## Chaetomium thermophilum CTHT_0034640 Serine/threonine-protein phosphatase

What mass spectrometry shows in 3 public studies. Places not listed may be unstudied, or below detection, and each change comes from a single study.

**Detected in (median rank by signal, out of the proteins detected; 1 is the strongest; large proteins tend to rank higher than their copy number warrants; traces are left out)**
• cultured cells: rank 920 of 5000 (1 study)
• mycelium: rank 1100 of 3700 (1 study)

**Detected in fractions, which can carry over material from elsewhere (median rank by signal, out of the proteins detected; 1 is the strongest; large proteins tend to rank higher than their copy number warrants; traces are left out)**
• cultured cells, high-molecular-weight SEC fractions: rank 260 of 3000 (1 study)